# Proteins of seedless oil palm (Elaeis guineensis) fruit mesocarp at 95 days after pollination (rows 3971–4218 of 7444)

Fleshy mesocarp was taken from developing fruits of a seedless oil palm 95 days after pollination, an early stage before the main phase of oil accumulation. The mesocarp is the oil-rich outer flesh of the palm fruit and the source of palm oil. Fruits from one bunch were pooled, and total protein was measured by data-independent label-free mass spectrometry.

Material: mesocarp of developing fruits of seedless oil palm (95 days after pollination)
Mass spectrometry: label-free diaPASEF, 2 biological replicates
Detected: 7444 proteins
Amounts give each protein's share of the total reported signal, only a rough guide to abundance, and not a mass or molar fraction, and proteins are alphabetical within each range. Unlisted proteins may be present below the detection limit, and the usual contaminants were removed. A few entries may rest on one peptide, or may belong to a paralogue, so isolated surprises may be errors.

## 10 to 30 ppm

| Gene or accession | Name |
| --- | --- |
| ncbi_105031971 | XP_010904579.1 electron transfer flavoprotein subunit beta, mitochondrial isoform X1 |
| ncbi_105032075 | XP_010904721.1 uncharacterized protein LOC105032075 isoform X1 |
| ncbi_105032148 | XP_010904815.1 uncharacterized protein LOC105032148 |
| ncbi_105032170 | XP_010904839.1 LOW QUALITY PROTEIN: serine/threonine-protein phosphatase BSL1 homolog |
| ncbi_105032216 | XP_010904897.1 guanylate-binding protein 4 |
| ncbi_105032343 | XP_010905077.1 probable protein phosphatase 2C 55 |
| ncbi_105032369 | XP_010905112.1 pre-mRNA cleavage factor Im 25 kDa subunit 2 |
| ncbi_105032450 | XP_010905207.1 alpha-soluble NSF attachment protein |
| ncbi_105032968 | XP_010905878.1 uncharacterized protein LOC105032968 isoform X1 |
| ncbi_105033101 | XP_010906055.1 glucan endo-1,3-beta-glucosidase 11 |
| ncbi_105033128 | XP_010906102.1 pentatricopeptide repeat-containing protein At1g61870, mitochondrial |
| ncbi_105033300 | XP_029117111.1 soluble inorganic pyrophosphatase isoform X1 |
| ncbi_105033441 | XP_010906559.1 CBS domain-containing protein CBSX1, chloroplastic isoform X1 |
| ncbi_105033610 | XP_010906784.1 vacuolar protein sorting-associated protein 2 homolog 3 |
| ncbi_105033767 | XP_010906979.1 uncharacterized protein LOC105033767 isoform X1 |
| ncbi_105033839 | XP_010907081.1 vacuolar protein sorting-associated protein 53 A |
| ncbi_105033840 | XP_010907079.1 acyltransferase-like protein At1g54570, chloroplastic isoform X1 |
| ncbi_105033873 | XP_010907139.1 R3H domain-containing protein 1 isoform X1 |
| ncbi_105033972 | XP_010907281.1 uncharacterized protein LOC105033972 |
| ncbi_105034073 | XP_010907399.1 uncharacterized protein LOC105034073 isoform X2 |
| ncbi_105034085 | XP_010907410.1 clathrin heavy chain 1 |
| ncbi_105034199 | XP_010907555.1 ankycorbin-like |
| ncbi_105034299 | XP_010907694.1 LOW QUALITY PROTEIN: fructokinase-1-like |
| ncbi_105034322 | XP_010907733.1 60S ribosomal protein L34 |
| ncbi_105034460 | XP_010907939.1 uncharacterized protein LOC105034460 isoform X1 |
| ncbi_105034475 | XP_029118221.1 LOW QUALITY PROTEIN: pentatricopeptide repeat-containing protein At1g10270-like |
| ncbi_105034530 | XP_010908035.1 protein RALF-like 33 |
| ncbi_105034573 | XP_010908089.1 KH domain-containing protein At1g09660/At1g09670 |
| ncbi_105034671 | XP_010908213.1 ubiquitin-conjugating enzyme E2 27 isoform X1 |
| ncbi_105034695 | XP_010908244.1 probable WRKY transcription factor 4 isoform X1 |
| ncbi_105034737 | XP_010908301.1 uncharacterized protein LOC105034737 |
| ncbi_105035135 | XP_010908867.1 protein SCO1 homolog 1, mitochondrial |
| ncbi_105035179 | XP_010908963.1 cytokinin riboside 5'-monophosphate phosphoribohydrolase LOG8 |
| ncbi_105035210 | XP_010908972.1 importin-5 isoform X1 |
| ncbi_105035528 | XP_019702918.2 G-type lectin S-receptor-like serine/threonine-protein kinase LECRK2 |
| ncbi_105035966 | XP_010909986.1 serine/threonine-protein kinase SAPK10 |
| ncbi_105036023 | XP_010910060.1 trafficking protein particle complex subunit 3 |
| ncbi_105036029 | XP_010910067.1 60S ribosomal protein L30 |
| ncbi_105036072 | XP_010910118.1 probable transcription factor At3g04930 |
| ncbi_105036127 | XP_019703950.1 putative methylesterase 14, chloroplastic isoform X1 |
| ncbi_105036417 | XP_010910483.2 general transcription factor IIE subunit 1 |
| ncbi_105037033 | XP_019703295.1 DEAD-box ATP-dependent RNA helicase 37 |
| ncbi_105037142 | XP_010911141.1 abscisic acid receptor PYR1-like |
| ncbi_105037496 | XP_010911453.1 putative methyltransferase DDB_G0268948 |
| ncbi_105037740 | XP_010911672.1 uncharacterized protein LOC105037740 |
| ncbi_105038097 | XP_019703616.1 uncharacterized protein LOC105038097 isoform X1 |
| ncbi_105038191 | XP_019708639.1 LOW QUALITY PROTEIN: cellulose synthase-like protein G3 |
| ncbi_105038370 | XP_010912467.1 uncharacterized protein LOC105038370 |
| ncbi_105038382 | XP_010912477.1 long chain acyl-CoA synthetase 9, chloroplastic |
| ncbi_105038593 | XP_010912744.1 la-related protein 6B |
| ncbi_105038943 | XP_010913177.1 glycerophosphodiester phosphodiesterase GDPDL3 isoform X1 |
| ncbi_105038960 | XP_010913205.1 uncharacterized protein LOC105038960 |
| ncbi_105039016 | XP_010913291.1 nuclear transcription factor Y subunit C-6 |
| ncbi_105039046 | XP_010913321.1 CCR4-NOT transcription complex subunit 10 |
| ncbi_105039305 | XP_010913715.1 putative peptidyl-tRNA hydrolase PTRHD1 |
| ncbi_105039318 | XP_029118622.1 LOW QUALITY PROTEIN: flocculation protein FLO11 |
| ncbi_105039325 | XP_010913743.2 uncharacterized protein LOC105039325 isoform X1 |
| ncbi_105039327 | XP_010913747.1 30S ribosomal protein S16-2, chloroplastic/mitochondrial isoform X1 |
| ncbi_105039361 | XP_029118640.1 YTH domain-containing protein ECT4-like isoform X1 |
| ncbi_105039499 | XP_010913969.1 serine/threonine-protein phosphatase PP-X isozyme 2 |
| ncbi_105039695 | XP_010914249.1 choline-phosphate cytidylyltransferase 2 |
| ncbi_105039780 | XP_010914349.1 probable indole-3-acetic acid-amido synthetase GH3.6 |
| ncbi_105040196 | XP_010914919.1 acyl-protein thioesterase 2 |
| ncbi_105040277 | XP_010915038.1 crocetin glucosyltransferase, chloroplastic |
| ncbi_105040282 | XP_029118964.1 MAR-binding filament-like protein 1 isoform X1 |
| ncbi_105040388 | XP_010915193.1 mitogen-activated protein kinase kinase 2 isoform X1 |
| ncbi_105040389 | XP_010915196.1 LOW QUALITY PROTEIN: transcriptional elongation regulator MINIYO |
| ncbi_105040424 | XP_010915238.1 PRA1 family protein F3 |
| ncbi_105040449 | XP_010915281.1 WPP domain-interacting tail-anchored protein 1 isoform X1 |
| ncbi_105040617 | XP_010915516.1 dol-P-Man:Man(6)GlcNAc(2)-PP-Dol alpha-1,2-mannosyltransferase |
| ncbi_105040801 | XP_010915800.1 mitochondrial import inner membrane translocase subunit TIM17-2 |
| ncbi_105040842 | XP_029120202.1 probable transcriptional regulatory protein At2g25830 isoform X1 |
| ncbi_105040849 | XP_019704985.1 protein RTF1 homolog |
| ncbi_105040871 | XP_010915911.1 tRNAse Z TRZ4, mitochondrial |
| ncbi_105040898 | XP_010915947.1 uncharacterized protein LOC105040898 |
| ncbi_105041118 | XP_010916236.1 translocase of chloroplast 34, chloroplastic |
| ncbi_105041267 | XP_010916455.1 L-Ala-D/L-amino acid epimerase isoform X1 |
| ncbi_105041616 | XP_010916878.1 ras-related protein RABH1e |
| ncbi_105041712 | XP_010917015.1 peptidyl-prolyl cis-trans isomerase CYP23 isoform X1 |
| ncbi_105041806 | XP_010917136.1 phospholipid:diacylglycerol acyltransferase 1 |
| ncbi_105041832 | XP_010917182.1 probable signal peptidase complex subunit 2 |
| ncbi_105041866 | XP_019705023.1 peptidyl-prolyl cis-trans isomerase FKBP53 isoform X1 |
| ncbi_105041888 | XP_010917251.1 metal tolerance protein 4 |
| ncbi_105041914 | XP_010917284.1 transmembrane 9 superfamily member 2 |
| ncbi_105042206 | XP_010917630.2 calmodulin |
| ncbi_105042407 | XP_010917905.1 uncharacterized protein LOC105042407 |
| ncbi_105042437 | XP_010917955.2 LOW QUALITY PROTEIN: putative phosphatidylglycerol/phosphatidylinositol transfer protein DDB_G0278295 |
| ncbi_105042474 | XP_010918007.1 DEAD-box ATP-dependent RNA helicase 38 |
| ncbi_105042633 | XP_010918220.1 serine/threonine-protein kinase BSK1 |
| ncbi_105042641 | XP_010918226.1 probable acyl-activating enzyme 1, peroxisomal |
| ncbi_105043234 | XP_010919005.1 uncharacterized protein LOC105043234 |
| ncbi_105043270 | XP_010919055.1 pectinesterase inhibitor 9 |
| ncbi_105043595 | XP_010919478.1 beta-fructofuranosidase 1 |
| ncbi_105043633 | XP_010919556.1 chaperone protein dnaJ 13 isoform X1 |
| ncbi_105044027 | XP_010920102.1 heavy metal-associated isoprenylated plant protein 27 |
| ncbi_105044042 | XP_010920123.1 E3 ubiquitin-protein ligase UPL3 |
| ncbi_105044155 | XP_019705804.1 HVA22-like protein i isoform X1 |
| ncbi_105044452 | XP_010920665.1 probable ADP-ribosylation factor GTPase-activating protein AGD6 |
| ncbi_105044478 | XP_019706267.1 probable aquaporin TIP1-2 |
| ncbi_105044526 | XP_010920762.1 uncharacterized protein LOC105044526 |
| ncbi_105044743 | XP_010921037.1 uncharacterized protein LOC105044743 |
| ncbi_105044938 | XP_010921344.1 uncharacterized protein LOC105044938 |
| ncbi_105045122 | XP_019706124.2 GTP-binding protein SAR1A, partial |
| ncbi_105045266 | XP_010921787.1 probable esterase PIR7A |
| ncbi_105045282 | XP_010921814.1 probable histone-arginine methyltransferase CARM1 isoform X1 |
| ncbi_105045354 | XP_010921905.1 LOW QUALITY PROTEIN: U4/U6 small nuclear ribonucleoprotein PRP4-like protein |
| ncbi_105045504 | XP_010922109.1 uncharacterized protein LOC105045504 |
| ncbi_105045533 | XP_019705874.1 succinate dehydrogenase subunit 4, mitochondrial |
| ncbi_105045628 | XP_010922284.1 pumilio homolog 2 |
| ncbi_105045729 | XP_010922404.1 uncharacterized protein LOC105045729 |
| ncbi_105045760 | XP_010922449.1 glucuronokinase 1 isoform X1 |
| ncbi_105046395 | XP_010923268.1 conserved oligomeric Golgi complex subunit 1 isoform X1 |
| ncbi_105046576 | XP_010923501.1 pyruvate kinase isozyme A, chloroplastic |
| ncbi_105047090 | XP_029120989.1 uncharacterized protein LOC105047090 isoform X1 |
| ncbi_105047320 | XP_010924503.1 aspartyl protease family protein 2 |
| ncbi_105047398 | XP_010911196.2 calcyclin-binding protein-like |
| ncbi_105047421 | XP_010924636.1 dihydroorotase, mitochondrial |
| ncbi_105047612 | XP_010924912.1 PP2A regulatory subunit TAP46 |
| ncbi_105047642 | XP_010924967.1 glycylpeptide N-tetradecanoyltransferase 1 |
| ncbi_105047669 | XP_010925005.1 mediator of RNA polymerase II transcription subunit 9 isoform X1 |
| ncbi_105047844 | XP_010925250.1 peptidyl-prolyl cis-trans isomerase CYP95 isoform X1 |
| ncbi_105048154 | XP_029121662.1 uncharacterized protein LOC105048154 |
| ncbi_105048203 | XP_010925734.1 probable protein phosphatase 2C 52 |
| ncbi_105048323 | XP_010925912.1 activating signal cointegrator 1 complex subunit 1 isoform X1 |
| ncbi_105048448 | XP_010926052.1 tetraketide alpha-pyrone reductase 2 |
| ncbi_105048527 | XP_010926152.1 ERAD-associated E3 ubiquitin-protein ligase component HRD3 isoform X1 |
| ncbi_105048601 | XP_010926251.1 uncharacterized protein LOC105048601 |
| ncbi_105048686 | XP_029121444.1 uncharacterized protein LOC105048686 isoform X1 |
| ncbi_105048689 | XP_019707355.2 LOW QUALITY PROTEIN: uncharacterized protein LOC105048689 |
| ncbi_105048719 | XP_010926441.1 partner of Y14 and mago |
| ncbi_105048939 | XP_010926746.1 oleoyl-acyl carrier protein thioesterase, chloroplastic |
| ncbi_105049151 | XP_010927023.1 probable transmembrane GTPase FZO-like, chloroplastic isoform X1 |
| ncbi_105049232 | XP_010927152.1 light-harvesting complex-like protein OHP2, chloroplastic |
| ncbi_105049382 | XP_010927308.1 splicing factor U2af small subunit B |
| ncbi_105049433 | XP_010927369.1 ESCRT-related protein CHMP1B |
| ncbi_105049680 | XP_010927717.1 UPF0235 protein At5g63440 isoform X1 |
| ncbi_105049713 | XP_019708007.1 glutamic acid-rich protein isoform X1 |
| ncbi_105049764 | XP_010927809.1 single-stranded DNA-binding protein WHY2, mitochondrial |
| ncbi_105049801 | XP_010927862.1 ras-related protein RABA2a |
| ncbi_105049808 | XP_010927871.1 peroxidase 47 isoform X1 |
| ncbi_105049873 | XP_010927952.1 probable protein phosphatase 2C 11 |
| ncbi_105049885 | XP_010927967.1 probable GDP-L-fucose synthase 1 |
| ncbi_105049958 | XP_029121910.1 sister chromatid cohesion protein PDS5 homolog A isoform X1 |
| ncbi_105050006 | XP_010928148.1 transcription initiation factor IIF subunit alpha |
| ncbi_105050008 | XP_010928150.1 65-kDa microtubule-associated protein 1 |
| ncbi_105050256 | XP_010928511.1 DNA-directed RNA polymerases II and IV subunit 5A |
| ncbi_105050396 | XP_010928696.1 probable protein phosphatase 2C 59 isoform X1 |
| ncbi_105050413 | XP_010928713.1 mediator of RNA polymerase II transcription subunit 8 |
| ncbi_105050482 | XP_019708027.1 protein EMSY-LIKE 3 isoform X3 |
| ncbi_105050554 | XP_010928930.1 DExH-box ATP-dependent RNA helicase DExH11 isoform X1 |
| ncbi_105050631 | XP_010929023.2 calcineurin B-like protein 3 |
| ncbi_105050693 | XP_010929110.1 transmembrane 9 superfamily member 11 |
| ncbi_105050718 | XP_010929143.1 stromal cell-derived factor 2-like protein |
| ncbi_105050740 | XP_010929170.1 eukaryotic translation initiation factor |
| ncbi_105050784 | XP_010929239.1 uncharacterized protein LOC105050784 |
| ncbi_105050786 | XP_029122116.1 calmodulin-binding protein 60 B isoform X1 |
| ncbi_105050845 | XP_019707972.1 zinc finger CCCH domain-containing protein 40 |
| ncbi_105051087 | XP_010929677.1 vacuolar protein sorting-associated protein 60.1 |
| ncbi_105051189 | XP_010929801.1 ubiquitin carboxyl-terminal hydrolase 5 |
| ncbi_105051428 | XP_010930178.2 LOW QUALITY PROTEIN: phosphoglycolate phosphatase 1B, chloroplastic |
| ncbi_105051440 | XP_010930195.1 nicotinamidase 1 |
| ncbi_105051744 | XP_010930636.1 psbP domain-containing protein 4, chloroplastic |
| ncbi_105051745 | XP_010930641.1 tryptophan synthase beta chain 1 |
| ncbi_105051762 | XP_010930664.1 glucose-6-phosphate/phosphate translocator 2, chloroplastic |
| ncbi_105052006 | XP_010930982.1 pre-mRNA-splicing factor ISY1 homolog |
| ncbi_105052017 | XP_010931001.1 transcription factor VIP1 |
| ncbi_105052175 | XP_010931209.1 protein ANTI-SILENCING 1 isoform X1 |
| ncbi_105052446 | XP_029122665.1 4-diphosphocytidyl-2-C-methyl-D-erythritol kinase, chloroplastic |
| ncbi_105052747 | XP_010931985.1 hydroxyproline O-arabinosyltransferase 3 isoform X1 |
| ncbi_105052908 | XP_010932193.1 chaperone protein dnaJ 10 isoform X1 |
| ncbi_105053011 | XP_010932310.1 integrin-linked protein kinase 1 |
| ncbi_105053109 | XP_010932448.1 26S proteasome non-ATPase regulatory subunit 11 homolog |
| ncbi_105053215 | XP_010932607.1 ultraviolet-B receptor UVR8 isoform X1 |
| ncbi_105053232 | XP_010932627.1 DNA gyrase subunit B, chloroplastic/mitochondrial |
| ncbi_105053358 | XP_010932763.1 uncharacterized protein LOC105053358 |
| ncbi_105053595 | XP_010933130.1 ATP-dependent helicase BRM isoform X1 |
| ncbi_105053713 | XP_010933275.1 THO complex subunit 1 isoform X1 |
| ncbi_105053731 | XP_010933295.1 LOW QUALITY PROTEIN: alcohol dehydrogenase-like 6 |
| ncbi_105053773 | XP_029123390.1 peptidyl-prolyl cis-trans isomerase FKBP16-4, chloroplastic |
| ncbi_105053808 | XP_029123159.1 ATPase family AAA domain-containing protein 3 isoform X1 |
| ncbi_105053817 | XP_010933423.1 protein RDM16 isoform X1 |
| ncbi_105053935 | XP_010933582.1 LOW QUALITY PROTEIN: uncharacterized protein LOC105053935 |
| ncbi_105053993 | XP_010933659.1 T-complex protein 1 subunit alpha isoform X1 |
| ncbi_105054190 | XP_010933938.1 ubiquitin fusion degradation protein 1 homolog isoform X1 |
| ncbi_105054196 | XP_010933950.1 uncharacterized protein LOC105054196 |
| ncbi_105054270 | XP_010934067.2 LOW QUALITY PROTEIN: putative vesicle-associated membrane protein 726 |
| ncbi_105054512 | XP_010934341.1 uncharacterized protein LOC105054512 |
| ncbi_105054627 | XP_010934492.1 molybdate-anion transporter |
| ncbi_105054693 | XP_010934566.1 alpha-L-fucosidase 1 |
| ncbi_105054726 | XP_029123652.1 protochlorophyllide-dependent translocon component 52, chloroplastic isoform X1 |
| ncbi_105054747 | XP_010934636.1 GTP-binding protein YPTM2 isoform X1 |
| ncbi_105054792 | XP_010934691.1 uncharacterized protein LOC105054792 |
| ncbi_105054857 | XP_010934775.1 LOW QUALITY PROTEIN: uncharacterized protein LOC105054857 |
| ncbi_105054867 | XP_010934797.1 uncharacterized protein LOC105054867 |
| ncbi_105054983 | XP_010934963.1 conserved oligomeric Golgi complex subunit 7 |
| ncbi_105055047 | XP_010935046.1 ER lumen protein-retaining receptor erd-2.2 |
| ncbi_105055108 | XP_010935127.1 uncharacterized protein LOC105055108 |
| ncbi_105055219 | XP_010935284.1 dirigent protein 7 |
| ncbi_105055502 | XP_010935647.1 GPN-loop GTPase 3 |
| ncbi_105055683 | XP_010935906.1 TOM1-like protein 2 |
| ncbi_105055700 | XP_010935930.1 RNA-binding protein 42 |
| ncbi_105055783 | XP_010936074.1 glutamyl-tRNA(Gln) amidotransferase subunit B, chloroplastic/mitochondrial isoform X1 |
| ncbi_105055835 | XP_010936134.1 pathogenesis-related protein 5 |
| ncbi_105055869 | XP_010936181.1 putative uridine kinase C227.14 isoform X1 |
| ncbi_105055916 | XP_010936247.1 COMPASS-like H3K4 histone methylase component WDR5A |
| ncbi_105056011 | XP_010936373.1 uncharacterized protein LOC105056011 isoform X1 |
| ncbi_105056422 | XP_010936908.1 tubulin--tyrosine ligase-like protein 12 isoform X1 |
| ncbi_105056435 | XP_010936933.1 uncharacterized protein LOC105056435 |
| ncbi_105056447 | XP_010936947.1 protein ELF4-LIKE 4 |
| ncbi_105056567 | XP_010937105.2 glutamyl-tRNA(Gln) amidotransferase subunit A, chloroplastic/mitochondrial |
| ncbi_105056786 | XP_010937396.1 uncharacterized protein LOC105056786 isoform X1 |
| ncbi_105056890 | XP_010937552.1 wall-associated receptor kinase-like 20 isoform X1 |
| ncbi_105056964 | XP_010937665.1 UDP-glucuronic acid decarboxylase 6 isoform X1 |
| ncbi_105057016 | XP_010937744.1 calcium-transporting ATPase 4, endoplasmic reticulum-type |
| ncbi_105057186 | XP_010937982.1 prosaposin |
| ncbi_105057254 | XP_019710398.1 probable NOT transcription complex subunit VIP2 isoform X1 |
| ncbi_105057401 | XP_010938304.1 acetate/butyrate--CoA ligase AAE7, peroxisomal |
| ncbi_105057469 | XP_010938387.1 peter Pan-like protein |
| ncbi_105057790 | XP_019710516.2 cyclin-P3-1 |
| ncbi_105057861 | XP_010938882.1 polyadenylate-binding protein RBP47B' |
| ncbi_105058188 | XP_010939344.1 probable RNA-binding protein 46 |
| ncbi_105058384 | XP_010939606.1 short-chain dehydrogenase RED1 |
| ncbi_105058418 | XP_010939647.1 cryptochrome-1 |
| ncbi_105058438 | XP_010939682.1 uncharacterized protein LOC105058438 isoform X1 |
| ncbi_105058705 | XP_010940024.1 paired amphipathic helix protein Sin3-like 4 isoform X1 |
| ncbi_105058742 | XP_010940067.1 monodehydroascorbate reductase 2, peroxisomal |
| ncbi_105058746 | XP_010940075.1 ATPase family AAA domain-containing protein 3 |
| ncbi_105059021 | XP_010940453.1 pre-mRNA cleavage factor Im 25 kDa subunit 2 |
| ncbi_105059032 | XP_010940465.1 FT-interacting protein 7 |
| ncbi_105059173 | XP_010940703.1 carboxyl-terminal-processing peptidase 2, chloroplastic isoform X1 |
| ncbi_105059194 | XP_010940739.1 golgin subfamily A member 6-like protein 1 |
| ncbi_105059289 | XP_010940835.1 60S acidic ribosomal protein P1 isoform X1 |
| ncbi_105059471 | XP_010941071.1 GTP-binding protein YPTM2 |
| ncbi_105059528 | XP_010941157.2 probable polygalacturonase |
| ncbi_105059551 | XP_010941181.1 protein NTM1-like 9 |
| ncbi_105059632 | XP_010941311.1 LOW QUALITY PROTEIN: cullin-4-like |
| ncbi_105059897 | XP_010941698.1 haloacid dehalogenase-like hydrolase domain-containing protein 3 |
| ncbi_105059903 | XP_010941709.1 uncharacterized protein LOC105059903 |
| ncbi_105060040 | XP_010941923.1 uncharacterized protein LOC105060040 |
| ncbi_105060218 | XP_010942130.1 uncharacterized protein LOC105060218 |
| ncbi_105060333 | XP_010942298.1 chloroplastic import inner membrane translocase subunit HP30-2 |
| ncbi_105060451 | XP_029116378.1 RNA-binding protein Y14A isoform X1 |
| ncbi_105060511 | XP_010942550.1 calcineurin B-like protein 3 isoform X1 |
| ncbi_105060595 | XP_010942681.1 SUN domain-containing protein 4 isoform X1 |
| ncbi_105060882 | XP_010943039.1 trafficking protein particle complex subunit 3 |
| ncbi_105061175 | XP_010943449.1 26S proteasome non-ATPase regulatory subunit 13 homolog B |
| ncbi_105061327 | XP_010943641.1 heterogeneous nuclear ribonucleoprotein 1 |
| ncbi_105061455 | XP_010943802.1 mRNA-decapping enzyme-like protein isoform X1 |